# Chlorocebus sabaeus Protein phosphatase, Mg2+/Mn2+ dependent 1A (PPM1A)

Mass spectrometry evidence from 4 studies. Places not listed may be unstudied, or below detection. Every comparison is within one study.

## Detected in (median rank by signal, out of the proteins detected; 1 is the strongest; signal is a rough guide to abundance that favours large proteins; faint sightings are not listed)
- Vero E6 cells (Chlorocebus sabaeus with Severe acute respiratory syndrome coronavirus 2) [rank 2300 of 4400 (3 studies, 1500 to 3900)]
- COS-7 cells [rank 3300 of 7900 (1 study)]
- Vero E6 cells [rank 4000 of 6100 (1 study)]